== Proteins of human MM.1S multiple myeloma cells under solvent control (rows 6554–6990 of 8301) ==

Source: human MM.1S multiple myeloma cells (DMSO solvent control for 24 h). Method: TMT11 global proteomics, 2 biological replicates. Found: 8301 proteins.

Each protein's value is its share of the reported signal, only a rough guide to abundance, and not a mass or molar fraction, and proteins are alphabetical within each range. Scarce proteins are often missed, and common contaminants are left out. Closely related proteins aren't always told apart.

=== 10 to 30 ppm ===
gene name	protein name
AASDH	Beta-alanine-activating enzyme
ABHD17A	Alpha/beta hydrolase domain-containing protein 17A
ABHD18	Protein ABHD18
ABHD3	Phospholipase ABHD3
ACD	Adrenocortical dysplasia protein homolog
ACTMAP	Actin maturation protease
ADCY7	Adenylate cyclase type 7
ALKBH2	DNA oxidative demethylase ALKBH2
ALOX5	Polyunsaturated fatty acid 5-lipoxygenase
AMACR	Alpha-methylacyl-CoA racemase
AMMECR1	Nuclear protein AMMECR1
AOC1	Diamine oxidase [copper-containing]
AP5B1	AP-5 complex subunit beta-1
AP5S1	AP-5 complex subunit sigma-1
APLF	Aprataxin and PNK-like factor
ATF6B	Cyclic AMP-dependent transcription factor ATF-6 beta
ATXN7	Ataxin-7
BAK1	Bcl-2 homologous antagonist/killer
BDP1	Transcription factor TFIIIB component B'' homolog
BRPF3	Bromodomain and PHD finger-containing protein 3
BTBD10	BTB/POZ domain-containing protein 10
BTBD9	BTB/POZ domain-containing protein 9
BTG1	Protein BTG1
C9orf85	Uncharacterized protein C9orf85
CCDC112	Coiled-coil domain-containing protein 112
CCDC28A	Coiled-coil domain-containing protein 28A
CD40	Tumor necrosis factor receptor superfamily member 5
CEBPZOS	Protein CEBPZOS
CENATAC	Centrosomal AT-AC splicing factor
CENPO	Centromere protein O
CENPX	Centromere protein X
CEP68	Centrosomal protein of 68 kDa
CEP95	Centrosomal protein of 95 kDa
CHKA	Choline kinase alpha
CHPF	Chondroitin sulfate synthase 2
CHST14	Carbohydrate sulfotransferase 14
CKMT1A	Creatine kinase U-type, mitochondrial
CNOT6	CCR4-NOT transcription complex subunit 6
COPS9	COP9 signalosome complex subunit 9
COQ10B	Coenzyme Q-binding protein COQ10 homolog B, mitochondrial
CTIF	CBP80/20-dependent translation initiation factor
CYP2U1	Cytochrome P450 2U1
CYREN	Cell cycle regulator of non-homologous end joining
DALRD3	DALR anticodon-binding domain-containing protein 3
DCBLD1	Discoidin, CUB and LCCL domain-containing protein 1
DEAF1	Deformed epidermal autoregulatory factor 1 homolog
DET1	DET1 homolog
DHRS13	Dehydrogenase/reductase SDR family member 13
DMD	Dystrophin
DNAH3	Dynein axonemal heavy chain 3
DNAJB4	DnaJ homolog subfamily B member 4
DNAJC16	DnaJ homolog subfamily C member 16
DNAJC25	DnaJ homolog subfamily C member 25
DPM3	Dolichol-phosphate mannosyltransferase subunit 3
DYNC2I2	Cytoplasmic dynein 2 intermediate chain 2
DYNLT3	Dynein light chain Tctex-type 3
E2F2	Transcription factor E2F2
EI24	Etoposide-induced protein 2.4 homolog
EIF5A2	Eukaryotic translation initiation factor 5A-2
ELOVL4	Very long chain fatty acid elongase 4
ELP5	Elongator complex protein 5
ENGASE	Cytosolic endo-beta-N-acetylglucosaminidase
EVC2	Limbin
EZH1	Histone-lysine N-methyltransferase EZH1
FAAH2	Fatty-acid amide hydrolase 2
FAM83G	Protein FAM83G
FOXP2	Forkhead box protein P2
FOXP4	Forkhead box protein P4
GAS7	Growth arrest-specific protein 7
GDPGP1	GDP-D-glucose phosphorylase 1
GET1	Guided entry of tail-anchored proteins factor 1
GKAP1	G kinase-anchoring protein 1
GORASP1	Golgi reassembly-stacking protein 1
GPBP1L1	Vasculin-like protein 1
GPN2	GPN-loop GTPase 2
GPN3	GPN-loop GTPase 3
GTF3A	Transcription factor IIIA
HIGD2A	HIG1 domain family member 2A, mitochondrial
HIVEP2	Transcription factor HIVEP2
HLA-DPB1	HLA class II histocompatibility antigen, DP beta 1 chain
HMBOX1	Homeobox-containing protein 1
HSPA12A	Heat shock 70 kDa protein 12A
HSPBAP1	HSPB1-associated protein 1
IDS	Iduronate 2-sulfatase
ING2	Inhibitor of growth protein 2
ING4	Inhibitor of growth protein 4
ING5	Inhibitor of growth protein 5
ITGA3	Integrin alpha-3
JAK2	Tyrosine-protein kinase JAK2
JMJD4	2-oxoglutarate and iron-dependent oxygenase JMJD4
JRK	Jerky protein homolog
KAT14	Cysteine-rich protein 2-binding protein
KAT2A	Histone acetyltransferase KAT2A
KATNAL1	Katanin p60 ATPase-containing subunit A-like 1
KAZN	Kazrin
KDF1	Keratinocyte differentiation factor 1
KIF16B	Kinesin-like protein KIF16B
KIF1C	Kinesin-like protein KIF1C
KIFC3	Kinesin-like protein KIFC3
KMT5C	Histone-lysine N-methyltransferase KMT5C
LIPT2	Octanoyl-[acyl-carrier-protein]:protein N-octanoyltransferase LIPT2, mitochondrial
LLGL2	LLGL scribble cell polarity complex component 2
LMBRD1	Lysosomal cobalamin transport escort protein LMBD1
LPP	Lipoma-preferred partner
LYSMD1	LysM and putative peptidoglycan-binding domain-containing protein 1
MARCHF6	E3 ubiquitin-protein ligase MARCHF6
MCM8	DNA helicase MCM8
MCRIP2	MAPK regulated corepressor interacting protein 2
MCTP2	Multiple C2 and transmembrane domain-containing protein 2
MDP1	Magnesium-dependent phosphatase 1
MEA1	Male-enhanced antigen 1
MED19	Mediator of RNA polymerase II transcription subunit 19
MED22	Mediator of RNA polymerase II transcription subunit 22
MEIS1/MEIS2	Homeobox protein Meis1
METTL25	Probable methyltransferase-like protein 25
MINDY3	Ubiquitin carboxyl-terminal hydrolase MINDY-3
MLX	Max-like protein X
MNX1	Motor neuron and pancreas homeobox protein 1
MPDU1	Mannose-P-dolichol utilization defect 1 protein
MRM2	rRNA methyltransferase 2, mitochondrial
MRPL42	Large ribosomal subunit protein mL42
MRPS21	Small ribosomal subunit protein bS21m
MRS2	Magnesium transporter MRS2 homolog, mitochondrial
MT-ND5	NADH-ubiquinone oxidoreductase chain 5
MTMR4	Phosphatidylinositol-3,5-bisphosphate 3-phosphatase MTMR4
NAA30	N-alpha-acetyltransferase 30
NAAA	N-acylethanolamine-hydrolyzing acid amidase
NAPB	Beta-soluble NSF attachment protein
NCOA1	Nuclear receptor coactivator 1
NFE2L3	Nuclear factor erythroid 2-related factor 3
NFYA	Nuclear transcription factor Y subunit alpha
NKAPD1	Uncharacterized protein NKAPD1
NKIRAS2	NF-kappa-B inhibitor-interacting Ras-like protein 2
NME1	Nucleoside diphosphate kinase A
NT5DC2	5'-nucleotidase domain-containing protein 2
NUDT15	Nucleotide triphosphate diphosphatase NUDT15
NUDT18	8-oxo-dGDP phosphatase NUDT18
ORMDL3	ORM1-like protein 3
P2RX4	P2X purinoceptor 4
PBX1	Pre-B-cell leukemia transcription factor 1
PDRG1	p53 and DNA damage-regulated protein 1
PDZD11	PDZ domain-containing protein 11
PEX16	Peroxisomal membrane protein PEX16
PGK2	Phosphoglycerate kinase 2
PGPEP1	Pyroglutamyl-peptidase 1
PITX1	Pituitary homeobox 1
PKP3	Plakophilin-3
PLSCR1	Phospholipid scramblase 1
PNKD	Probable thioesterase PNKD
PNPLA2	Patatin-like phospholipase domain-containing protein 2
POLE2	DNA polymerase epsilon subunit 2
POLM	DNA-directed DNA/RNA polymerase mu
POLR2K	DNA-directed RNA polymerases I, II, and III subunit RPABC4
POLR3K	DNA-directed RNA polymerase III subunit RPC10
PPM1H	Protein phosphatase 1H
PRDM15	PR domain zinc finger protein 15
PRELID3B	PRELI domain containing protein 3B
PROSER1	Proline and serine-rich protein 1
PRR14	Proline-rich protein 14
PTP4A1	Protein tyrosine phosphatase type IVA 1
PVR	Poliovirus receptor
RAB29	Ras-related protein Rab-7L1
RAB39B	Ras-related protein Rab-39B
RAB3A	Ras-related protein Rab-3A
RAB5IF	GEL complex subunit OPTI
RALB	Ras-related protein Ral-B
RASSF7	Ras association domain-containing protein 7
REL	Proto-oncogene c-Rel
RGS1	Regulator of G-protein signaling 1
RGS19	Regulator of G-protein signaling 19
RIC8B	Chaperone Ric-8B
RLIM	E3 ubiquitin-protein ligase RLIM
RNF149	E3 ubiquitin-protein ligase RNF149
RNF216	E3 ubiquitin-protein ligase RNF216
RNF34	E3 ubiquitin-protein ligase RNF34
ROR2	Tyrosine-protein kinase transmembrane receptor ROR2
RPP21	Ribonuclease P protein subunit p21
RUSC1	AP-4 complex accessory subunit RUSC1
SBF2	Myotubularin-related protein 13
SERPINB8	Serpin B8
SERPINH1	Serpin H1
SFT2D3	Vesicle transport protein SFT2C
SGO2	Shugoshin 2
SH3BP2	SH3 domain-binding protein 2
SLC15A4	Solute carrier family 15 member 4
SLC17A5	Sialin
SLC25A46	Mitochondrial outer membrane protein SLC25A46
SLC35E1	Solute carrier family 35 member E1
SLCO4A1	Solute carrier organic anion transporter family member 4A1
SMIM12	Small integral membrane protein 12
SMIM20	Small integral membrane protein 20
SNAP47	Synaptosomal-associated protein 47
SP110	Sp110 nuclear body protein
SS18	Protein SSXT
ST3GAL6	Type 2 lactosamine alpha-2,3-sialyltransferase
STEAP3	Metalloreductase STEAP3
STK17A	Serine/threonine-protein kinase 17A
STK32C	Serine/threonine-protein kinase 32C
SUPT3H	Transcription initiation protein SPT3 homolog
SUPT7L	STAGA complex 65 subunit gamma
SURF2	Surfeit locus protein 2
SYTL1	Synaptotagmin-like protein 1
TAF12	Transcription initiation factor TFIID subunit 12
TAF4B	Transcription initiation factor TFIID subunit 4B
TAF9B	Transcription initiation factor TFIID subunit 9B
TANGO2	Transport and Golgi organization protein 2 homolog
TBC1D14	TBC1 domain family member 14
TEDC1	Tubulin epsilon and delta complex protein 1
TEPSIN	AP-4 complex accessory subunit Tepsin
TERF1	Telomeric repeat-binding factor 1
TESK2	Dual specificity testis-specific protein kinase 2
TFEB	Transcription factor EB
THEM6	Protein THEM6
TICAM1	TIR domain-containing adapter molecule 1
TIMM17A	Mitochondrial import inner membrane translocase subunit Tim17-A
TM7SF3	Transmembrane 7 superfamily member 3
TMEM11	Transmembrane protein 11, mitochondrial
TMEM154	Transmembrane protein 154
TMEM161A	Transmembrane protein 161A
TMEM205	Transmembrane protein 205
TMEM258	Dolichyl-diphosphooligosaccharide--protein glycosyltransferase subunit TMEM258
TMEM41B	Transmembrane protein 41B
TMEM68	DGAT1/2-independent enzyme synthesizing storage lipids
TPK1	Thiamine pyrophosphokinase 1
TRAF3IP1	TRAF3-interacting protein 1
TRDMT1	tRNA (cytosine(38)-C(5))-methyltransferase
TRIM23	E3 ubiquitin-protein ligase TRIM23
TRIM36	E3 ubiquitin-protein ligase TRIM36
TSC22D2	TSC22 domain family protein 2
TTC39C	Tetratricopeptide repeat protein 39C
TTC9C	Tetratricopeptide repeat protein 9C
TWSG1	Twisted gastrulation protein homolog 1
TXNDC15	Thioredoxin domain-containing protein 15
UBE2Q2	Ubiquitin-conjugating enzyme E2 Q2
UBQLN2	Ubiquilin-2
UHMK1	Serine/threonine-protein kinase Kist
UQCR10	Cytochrome b-c1 complex subunit 9
VSIR	V-type immunoglobulin domain-containing suppressor of T-cell activation
WDR20	WD repeat-containing protein 20
WRAP73	WD repeat-containing protein WRAP73
YIPF5	Protein YIPF5
YPEL5	Protein yippee-like 5
YY1AP1	YY1-associated protein 1
ZBED1	E3 SUMO-protein ligase ZBED1
ZBTB1	Zinc finger and BTB domain-containing protein 1
ZBTB44	Zinc finger and BTB domain-containing protein 44
ZCCHC9	Zinc finger CCHC domain-containing protein 9
ZNF277	Zinc finger protein 277
ZNF316	Zinc finger protein 316
ZNF408	Zinc finger protein 408
ZNF446	Zinc finger protein 446
ZNF512	Zinc finger protein 512
ZNF526	Zinc finger protein 526
ZNF668	Zinc finger protein 668
ZNF672	Zinc finger protein 672

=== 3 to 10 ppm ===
gene	protein name
ABHD13	Protein ABHD13
ABITRAM	Protein Abitram
ADAM9	Disintegrin and metalloproteinase domain-containing protein 9
AGPAT1	1-acyl-sn-glycerol-3-phosphate acyltransferase alpha
ALG6	Dolichyl pyrophosphate Man9GlcNAc2 alpha-1,3-glucosyltransferase
ANKRD40	Ankyrin repeat domain-containing protein 40
ARHGAP23	Rho GTPase-activating protein 23
ASB7	Ankyrin repeat and SOCS box protein 7
ATG12	Ubiquitin-like protein ATG12
ATXN7L3B	Ataxin-7-like protein 3B
BCL7B	B-cell CLL/lymphoma 7 protein family member B
BCL9L	B-cell CLL/lymphoma 9-like protein
BICRA	BRD4-interacting chromatin-remodeling complex-associated protein
BIRC3	Baculoviral IAP repeat-containing protein 3
BOLA1	BolA-like protein 1
C16orf87	UPF0547 protein C16orf87
C19orf12	Protein C19orf12
C2CD3	C2 domain-containing protein 3
CAMK1	Calcium/calmodulin-dependent protein kinase type 1
CCT6B	T-complex protein 1 subunit zeta-2
CD86	T-lymphocyte activation antigen CD86
CDK2AP1/CDK2AP2	Cyclin-dependent kinase 2-associated protein 1
CERS5	Ceramide synthase 5
CFLAR	CASP8 and FADD-like apoptosis regulator
CITED2	Cbp/p300-interacting transactivator 2
COPRS	Coordinator of PRMT5 and differentiation stimulator
COX6A1	Cytochrome c oxidase subunit 6A1, mitochondrial
CRY1	Cryptochrome-1
CTBS	Di-N-acetylchitobiase
DERL1	Derlin-1
DES	Desmin
DESI2	Deubiquitinase DESI2
DHDDS	Dehydrodolichyl diphosphate synthase complex subunit DHDDS
DHX40	Probable ATP-dependent RNA helicase DHX40
DNAJB9	DnaJ homolog subfamily B member 9
DYNC2I1	Cytoplasmic dynein 2 intermediate chain 1
E2F8	Transcription factor E2F8
E4F1	Transcription factor E4F1
EBAG9	Receptor-binding cancer antigen expressed on SiSo cells
EEIG1	Early estrogen-induced gene 1 protein
EFR3B	Protein EFR3 homolog B
EIF4EBP1	Eukaryotic translation initiation factor 4E-binding protein 1
ELAC1	Zinc phosphodiesterase ELAC protein 1
EMP3	Epithelial membrane protein 3
EPB41L5	Band 4.1-like protein 5
ETFRF1	Electron transfer flavoprotein regulatory factor 1
F13A1	Coagulation factor XIII A chain
FAM117A	Protein FAM117A
FAM177A1	Protein FAM177A1
FAM53B	Protein FAM53B
FAM78A	Protein FAM78A
FBXO2	F-box only protein 2
FDX2	Ferredoxin-2, mitochondrial
FEM1A	Protein fem-1 homolog A
FGF2	Fibroblast growth factor 2
FHIP2B	FHF complex subunit HOOK-interacting protein 2B
FKBP9	Peptidyl-prolyl cis-trans isomerase FKBP9
FMO4	Dimethylaniline monooxygenase [N-oxide-forming] 4
FOXJ2	Forkhead box protein J2
FOXO1/FOXO6	Forkhead box protein O1
GATAD1	GATA zinc finger domain-containing protein 1
GK2	Glycerol kinase 2
GNAQ	Guanine nucleotide-binding protein G(q) subunit alpha
GRB7	Growth factor receptor-bound protein 7
GYPC	Glycophorin-C
H1-3	Histone H1.3
HBP1	HMG box-containing protein 1
HIGD1A	HIG1 domain family member 1A, mitochondrial
HLA-G	HLA class I histocompatibility antigen, alpha chain G
HOMER1	Homer protein homolog 1
HOMER2	Homer protein homolog 2
HROB	Homologous recombination OB-fold protein
HSF2	Heat shock factor protein 2
IP6K1	Inositol hexakisphosphate kinase 1
IRF1	Interferon regulatory factor 1
ITPK1	Inositol-tetrakisphosphate 1-kinase
KICS2	KICSTOR subunit 2
KIZ	Centrosomal protein kizuna
KLF16	Krueppel-like factor 16
KLHDC10	Kelch domain-containing protein 10
KLHDC3	Kelch domain-containing protein 3
KMT5B	Histone-lysine N-methyltransferase KMT5B
LCORL	Ligand-dependent nuclear receptor corepressor-like protein
LRRC58	Leucine-rich repeat-containing protein 58
LYRM1	LYR motif-containing protein 1
MARCHF5	E3 ubiquitin-protein ligase MARCHF5
MARCKSL1	MARCKS-related protein
MBOAT1	Membrane-bound glycerophospholipid O-acyltransferase 1
MDM4	Protein Mdm4
MKNK2	MAP kinase-interacting serine/threonine-protein kinase 2
MPND	MPN domain-containing protein
MPP7	MAGUK p55 subfamily member 7
MR1	Major histocompatibility complex class I-related protein 1
MRPS14	Small ribosomal subunit protein uS14m
MTERF1	Transcription termination factor 1, mitochondrial
MTF2	Metal-response element-binding transcription factor 2
MTFP1	Mitochondrial fission process protein 1
MUTYH	Adenine DNA glycosylase
MYNN	Myoneurin
NAA38	N-alpha-acetyltransferase 38, NatC auxiliary subunit
NAIF1	Nuclear apoptosis-inducing factor 1
NAP1L5	Nucleosome assembly protein 1-like 5
NDEL1	Nuclear distribution protein nudE-like 1
NEIL2	Endonuclease 8-like 2
NEURL1	E3 ubiquitin-protein ligase NEURL1
NFATC1	Nuclear factor of activated T-cells, cytoplasmic 1
NOCT	Nocturnin
NRGN	Neurogranin
NXT2	NTF2-related export protein 2
PAGR1	PAXIP1-associated glutamate-rich protein 1
PDLIM7	PDZ and LIM domain protein 7
PDP2	[Pyruvate dehydrogenase [acetyl-transferring]]-phosphatase 2, mitochondrial
PGBD2	PiggyBac transposable element-derived protein 2
PGS1	CDP-diacylglycerol--glycerol-3-phosphate 3-phosphatidyltransferase, mitochondrial
PKNOX1	Homeobox protein PKNOX1
PLA2G6	85/88 kDa calcium-independent phospholipase A2
POLR3H	DNA-directed RNA polymerase III subunit RPC8
POP5	Ribonuclease P/MRP protein subunit POP5
POP7	Ribonuclease P protein subunit p20
PPP1R35	Protein phosphatase 1 regulatory subunit 35
PRDM10	PR domain zinc finger protein 10
PRPF40B	Pre-mRNA-processing factor 40 homolog B
PTGR2	Prostaglandin reductase 2
RANGRF	Ran guanine nucleotide release factor
RASSF6	Ras association domain-containing protein 6
REPS2	RalBP1-associated Eps domain-containing protein 2
RNF115	E3 ubiquitin-protein ligase RNF115
RNF185	E3 ubiquitin-protein ligase RNF185
RNF41	E3 ubiquitin-protein ligase NRDP1
RPF1	Ribosome production factor 1
RRAS	Ras-related protein R-Ras
S100PBP	S100P-binding protein
SELENOK	Selenoprotein K
SELENOT	Thioredoxin reductase-like selenoprotein T
SFMBT2	Scm-like with four MBT domains protein 2
SLC25A53	Solute carrier family 25 member 53
SLC26A6	Solute carrier family 26 member 6
SLC35A4	SLC35A4 upstream open reading frame protein
SLC39A14	Metal cation symporter ZIP14
SLC4A7	Sodium bicarbonate cotransporter 3
SLC5A3	Sodium/myo-inositol cotransporter
SLC9A9	Sodium/hydrogen exchanger 9
SLX4	Structure-specific endonuclease subunit SLX4
SMPD3	Sphingomyelin phosphodiesterase 3
SMYD4	Protein-lysine N-methyltransferase SMYD4
SPRTN	DNA-dependent metalloprotease SPRTN
STYX	Serine/threonine/tyrosine-interacting protein
SUV39H2	Histone-lysine N-methyltransferase SUV39H2
TAB2	TGF-beta-activated kinase 1 and MAP3K7-binding protein 2
TAB3	TGF-beta-activated kinase 1 and MAP3K7-binding protein 3
TBRG1	Transforming growth factor beta regulator 1
TCEANC2	Transcription elongation factor A N-terminal and central domain-containing protein 2
TCF12	Transcription factor 12
TGDS	dTDP-D-glucose 4,6-dehydratase
TKT	
TMCO6	Transmembrane and coiled-coil domain-containing protein 6
TMEM101	Transmembrane protein 101
TMEM106B	Transmembrane protein 106B
TMEM62	Transmembrane protein 62
TMEM63B	Mechanosensitive cation channel TMEM63B
TMEM87B	Transmembrane protein 87B
TMEM9B	Transmembrane protein 9B
TNKS	Poly [ADP-ribose] polymerase tankyrase-1
TP53	Cellular tumor antigen p53
TRAF4	TNF receptor-associated factor 4
TRAM1	Translocating chain-associated membrane protein 1
TRANK1	TPR and ankyrin repeat-containing protein 1
TSPAN33	Tetraspanin-33
TUBB3	Tubulin beta-3 chain
UBE2B	Ubiquitin-conjugating enzyme E2 B
UBXN2B	UBX domain-containing protein 2B
USP46	Ubiquitin carboxyl-terminal hydrolase 46
VPS13B	Intermembrane lipid transfer protein VPS13B
VPS37C	Vacuolar protein sorting-associated protein 37C
WNK2	Serine/threonine-protein kinase WNK2
YDJC	Carbohydrate deacetylase
YIF1B	Protein YIF1B
ZBTB7B	Zinc finger and BTB domain-containing protein 7B
ZDHHC17	Palmitoyltransferase ZDHHC17
ZEB1	Zinc finger E-box-binding homeobox 1
ZNF367	Zinc finger protein 367
ZNF581	Zinc finger protein 581